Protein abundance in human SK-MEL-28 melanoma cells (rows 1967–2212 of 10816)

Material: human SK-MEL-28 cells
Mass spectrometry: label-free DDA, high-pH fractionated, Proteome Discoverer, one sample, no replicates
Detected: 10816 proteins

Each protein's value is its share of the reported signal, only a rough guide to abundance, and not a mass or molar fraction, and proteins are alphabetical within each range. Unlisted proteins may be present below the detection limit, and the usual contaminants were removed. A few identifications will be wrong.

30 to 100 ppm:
ABR Active breakpoint cluster region-related protein
ACOT13 Acyl-coenzyme A thioesterase 13
ACOX1 Peroxisomal acyl-coenzyme A oxidase 1
ADPRS ADP-ribosylhydrolase ARH3
AK1 Adenylate kinase isoenzyme 1
AKAP8L A-kinase anchor protein 8-like
ANAPC1 Anaphase-promoting complex subunit 1
ANK2 Ankyrin-2
ANKLE2 Ankyrin repeat and LEM domain-containing protein 2
AP1G1 AP-1 complex subunit gamma-1
AP3S1 AP-3 complex subunit sigma-1
APOE Apolipoprotein E
APP Amyloid-beta precursor protein
AQR RNA helicase aquarius
ARFIP2 Arfaptin-2
ARHGAP35 Rho GTPase-activating protein 35
ARHGAP5 Rho GTPase-activating protein 5
ARID1A AT-rich interactive domain-containing protein 1A
ARPC5L Actin-related protein 2/3 complex subunit 5-like protein
ASNS Asparagine synthetase [glutamine-hydrolyzing]
ASRGL1 Isoaspartyl peptidase/L-asparaginase
ATL2 Atlastin-2
ATOX1 Copper transport protein ATOX1
ATP5F1EP2 ATP synthase subunit epsilon-like protein, mitochondrial
ATR Serine/threonine-protein kinase ATR
AUP1 Lipid droplet-regulating VLDL assembly factor AUP1
BCAR1 Breast cancer anti-estrogen resistance protein 1
BLMH Bleomycin hydrolase
BOD1L1 Biorientation of chromosomes in cell division protein 1-like 1
BRK1 Protein BRICK1
CAMK2D Calcium/calmodulin-dependent protein kinase type II subunit delta
CAV1 Caveolin-1
CD151 CD151 antigen
CDK5 Cyclin-dependent kinase 5
CEP170B Centrosomal protein of 170 kDa protein B
CERT1 Ceramide transfer protein
CHAMP1 Chromosome alignment-maintaining phosphoprotein 1
CHLSN Protein cholesin
CIAO2B Cytosolic iron-sulfur assembly component 2B
CISD2 CDGSH iron-sulfur domain-containing protein 2
CLCC1 Chloride channel CLIC-like protein 1
CMBL Carboxymethylenebutenolidase homolog
CMTR1 Cap-specific mRNA (nucleoside-2'-O-)-methyltransferase 1
CNN2 Calponin-2
CNPY3 Protein canopy homolog 3
COA3 Cytochrome c oxidase assembly factor 3 homolog, mitochondrial
COG4 Conserved oligomeric Golgi complex subunit 4
COMMD9 COMM domain-containing protein 9
COPS6 COP9 signalosome complex subunit 6
COX5A Cytochrome c oxidase subunit 5A, mitochondrial
CPSF3 Cleavage and polyadenylation specificity factor subunit 3
CRLF3 Cytokine receptor-like factor 3
CTBP2 C-terminal-binding protein 2
CTR9 RNA polymerase-associated protein CTR9 homolog
CUL2 Cullin-2
CUL4A Cullin-4A
DBNL Drebrin-like protein
DCTN4 Dynactin subunit 4
DENR Density-regulated protein
DHRS7 Dehydrogenase/reductase SDR family member 7
DHX29 ATP-dependent RNA helicase DHX29
DHX38 Pre-mRNA-splicing factor ATP-dependent RNA helicase PRP16
DIAPH2 Protein diaphanous homolog 2
DMXL1 DmX-like protein 1
DNAJC9 DnaJ homolog subfamily C member 9
DNTTIP2 Deoxynucleotidyltransferase terminal-interacting protein 2
DRG2 Developmentally-regulated GTP-binding protein 2
ECE1 Endothelin-converting enzyme 1
ECI2 Enoyl-CoA delta isomerase 2
EHMT2 Histone-lysine N-methyltransferase EHMT2
ENO2 Gamma-enolase
EXOC1 Exocyst complex component 1
EXOC2 Exocyst complex component 2
EXOC5 Exocyst complex component 5
EXOC7 Exocyst complex component 7
FAM91A1 Protein FAM91A1
FGD4 FYVE, RhoGEF and PH domain-containing protein 4
FMR1 Fragile X messenger ribonucleoprotein 1
FN3KRP Ketosamine-3-kinase
FRMD4A FERM domain-containing protein 4A
GGA1 ADP-ribosylation factor-binding protein GGA1
GGCX Vitamin K-dependent gamma-carboxylase
GLG1 Golgi apparatus protein 1
GM2A Ganglioside GM2 activator
GNB2 Guanine nucleotide-binding protein G(I)/G(S)/G(T) subunit beta-2
GOLGA5 Golgin subfamily A member 5
GOLM1 Golgi membrane protein 1
GSK3B Glycogen synthase kinase-3 beta
GTF3C6 General transcription factor 3C polypeptide 6
HABP4 Intracellular hyaluronan-binding protein 4
HACL1 2-hydroxyacyl-CoA lyase 1
HAGH Hydroxyacylglutathione hydrolase, mitochondrial
HDHD3 Haloacid dehalogenase-like hydrolase domain-containing protein 3
HDHD5 Haloacid dehalogenase-like hydrolase domain-containing 5
HEATR5B HEAT repeat-containing protein 5B
HECTD1 E3 ubiquitin-protein ligase HECTD1
IGSF8 Immunoglobulin superfamily member 8
ITPR2 Inositol 1,4,5-trisphosphate-gated calcium channel ITPR2
ITPRID2 Protein ITPRID2
KIAA2013 Uncharacterized protein KIAA2013
KIF4A Chromosome-associated kinesin KIF4A
KIF7 Kinesin-like protein KIF7
KRI1 Protein KRI1 homolog
KRT19 Keratin, type I cytoskeletal 19
LAMB2 Laminin subunit beta-2
LAMC1 Laminin subunit gamma-1
LARP4 La-related protein 4
LCMT1 Leucine carboxyl methyltransferase 1
LEMD2 LEM domain-containing protein 2
LSM14A Protein LSM14 homolog A
MAP2K3 Dual specificity mitogen-activated protein kinase kinase 3
MCMBP Mini-chromosome maintenance complex-binding protein
MEPCE 7SK snRNA methylphosphate capping enzyme
MFN2 Mitofusin-2
MGME1 Mitochondrial genome maintenance exonuclease 1
MID1 E3 ubiquitin-protein ligase Midline-1
MRPL19 Large ribosomal subunit protein bL19m
MRPL2 Large ribosomal subunit protein uL2m
MRPL38 Large ribosomal subunit protein mL38
MRPL4 Large ribosomal subunit protein uL4m
MRPL47 Large ribosomal subunit protein uL29m
NAPG Gamma-soluble NSF attachment protein
NDUFA5 NADH dehydrogenase [ubiquinone] 1 alpha subcomplex subunit 5
NDUFAB1 Acyl carrier protein, mitochondrial
NDUFAF2 NADH dehydrogenase [ubiquinone] 1 alpha subcomplex assembly factor 2
NDUFB5 NADH dehydrogenase [ubiquinone] 1 beta subcomplex subunit 5, mitochondrial
NDUFC2 NADH dehydrogenase [ubiquinone] 1 subunit C2
NLN Neurolysin, mitochondrial
NOP14 Nucleolar protein 14
NOSIP Nitric oxide synthase-interacting protein
NUDT19 Acyl-coenzyme A diphosphatase NUDT19
NUP35 Nucleoporin NUP35
NUP54 Nucleoporin p54
NXF1 Nuclear RNA export factor 1
OGA Protein O-GlcNAcase
OSBPL3 Oxysterol-binding protein-related protein 3
PAF1 RNA polymerase II-associated factor 1 homolog
PALM2AKAP2 PALM2-AKAP2 fusion protein
PARP14 Protein mono-ADP-ribosyltransferase PARP14
PBRM1 Protein polybromo-1
PCYT1A Choline-phosphate cytidylyltransferase A
PDE12 2',5'-phosphodiesterase 12
PDXP Chronophin
PGRMC2 Membrane-associated progesterone receptor component 2
PIK3C2A Phosphatidylinositol 4-phosphate 3-kinase C2 domain-containing subunit alpha
PLSCR1 Phospholipid scramblase 1
PMM2 Phosphomannomutase 2
PNKP Bifunctional polynucleotide phosphatase/kinase
POLR1B DNA-directed RNA polymerase I subunit RPA2
POLR2E DNA-directed RNA polymerases I, II, and III subunit RPABC1
POLRMT DNA-directed RNA polymerase, mitochondrial
PPCS Phosphopantothenate--cysteine ligase
PPFIA1 Liprin-alpha-1
PPIH Peptidyl-prolyl cis-trans isomerase H
PPME1 Protein phosphatase methylesterase 1
PPP1CB Serine/threonine-protein phosphatase PP1-beta catalytic subunit
PPP1R7 Protein phosphatase 1 regulatory subunit 7
PPP2R2A Serine/threonine-protein phosphatase 2A 55 kDa regulatory subunit B alpha isoform
PPP4R2 Serine/threonine-protein phosphatase 4 regulatory subunit 2
PPWD1 Peptidylprolyl isomerase domain and WD repeat-containing protein 1
PRKCD Protein kinase C delta type
PRKRA Interferon-inducible double-stranded RNA-dependent protein kinase activator A
PRNP Major prion protein
PRP4K Serine/threonine-protein kinase PRP4 homolog
PSMB3 Proteasome subunit beta type-3
PSMB8 Proteasome subunit beta type-8
PTPA Serine/threonine-protein phosphatase 2A activator
PVR Poliovirus receptor
PWP1 Periodic tryptophan protein 1 homolog
QSOX2 Sulfhydryl oxidase 2
RAB18 Ras-related protein Rab-18
RABEP1 Rab GTPase-binding effector protein 1
RABEP2 Rab GTPase-binding effector protein 2
RAD23A UV excision repair protein RAD23 homolog A
RALGAPB Ral GTPase-activating protein subunit beta
RAP1B Ras-related protein Rap-1b
RBBP6 E3 ubiquitin-protein ligase RBBP6
RBM17 Splicing factor 45
RBM26 RNA-binding protein 26
RBM6 RNA-binding protein 6
REXO2 Oligoribonuclease, mitochondrial
RFC2 Replication factor C subunit 2
ROCK1 Rho-associated protein kinase 1
RPL37 Large ribosomal subunit protein eL37
RPL7L1 Ribosomal protein uL30-like
RPS28 Small ribosomal subunit protein eS28
RRM1 Ribonucleoside-diphosphate reductase large subunit
RRP9 U3 small nucleolar RNA-interacting protein 2
S100A14 Protein S100-A14
SAR1A Small COPII coat GTPase SAR1A
SCAMP2 Secretory carrier-associated membrane protein 2
SCD Stearoyl-CoA desaturase
SCO2 Protein SCO2 homolog, mitochondrial
SCPEP1 Retinoid-inducible serine carboxypeptidase
SDF2L1 Stromal cell-derived factor 2-like protein 1
SEL1L Protein sel-1 homolog 1
SEPHS1 Selenide, water dikinase 1
SEPTIN10 Septin-10
SEPTIN6 Septin-6
SERPINB2 Plasminogen activator inhibitor 2
SERPINE2 Glia-derived nexin
SF3B5 Splicing factor 3B subunit 5
SFSWAP Splicing factor, suppressor of white-apricot homolog
SH3BP1 SH3 domain-binding protein 1
SHMT1 Serine hydroxymethyltransferase, cytosolic
SIN3A Paired amphipathic helix protein Sin3a
SLC25A12 Electrogenic aspartate/glutamate antiporter SLC25A12, mitochondrial
SLC27A1 Long-chain fatty acid transport protein 1
SLC5A6 Sodium-dependent multivitamin transporter
SNX12 Sorting nexin-12
SNX6 Sorting nexin-6
SPG11 Spatacsin
SRSF11 Serine/arginine-rich splicing factor 11
STX12 Syntaxin-12
SYPL1 Synaptophysin-like protein 1
TACC1 Transforming acidic coiled-coil-containing protein 1
TAX1BP1 Tax1-binding protein 1
TBC1D5 TBC1 domain family member 5
TBCE Tubulin-specific chaperone E
TELO2 Telomere length regulation protein TEL2 homolog
TGOLN2 Trans-Golgi network integral membrane protein 2
THOC1 THO complex subunit 1
THOC5 THO complex subunit 5
THUMPD1 THUMP domain-containing protein 1
TIAL1 Nucleolysin TIAR
TMA7 Translation machinery-associated protein 7
TMCO1 Calcium load-activated calcium channel
TMED4 Transmembrane emp24 domain-containing protein 4
TNKS1BP1 182 kDa tankyrase-1-binding protein
TNPO3 Transportin-3
TOR1AIP2 Torsin-1A-interacting protein 2
TPX2 Targeting protein for Xklp2
TRIM56 E3 ubiquitin-protein ligase TRIM56
TRIP6 Thyroid receptor-interacting protein 6
TSG101 Tumor susceptibility gene 101 protein
TSPO Translocator protein
UQCRH Cytochrome b-c1 complex subunit 6, mitochondrial
VKORC1 Vitamin K epoxide reductase complex subunit 1
VPS18 Vacuolar protein sorting-associated protein 18 homolog
VPS45 Vacuolar protein sorting-associated protein 45
WDHD1 WD repeat and HMG-box DNA-binding protein 1
WDR44 WD repeat-containing protein 44
WDR46 WD repeat-containing protein 46
WDR77 Methylosome protein WDR77
WNK1 Serine/threonine-protein kinase WNK1
XPOT Exportin-T